# I79_002810 (Complement component 1 Q subcomponent-binding protein, mitochondrial), Cricetulus griseus

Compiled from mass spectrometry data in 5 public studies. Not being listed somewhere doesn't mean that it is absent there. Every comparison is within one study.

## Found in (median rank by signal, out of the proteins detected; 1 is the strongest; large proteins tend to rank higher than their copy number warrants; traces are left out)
- CHO-K1GS cells: #410 of 4700 (1 study)
- CHO-K1 cells: #790 of 3700 (4 studies, 350 to 1500)

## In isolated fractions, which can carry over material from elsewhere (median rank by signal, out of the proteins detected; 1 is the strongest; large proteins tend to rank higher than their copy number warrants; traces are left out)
- CHO cells, subcellular fractions pooled: #910 of 4600 (1 study)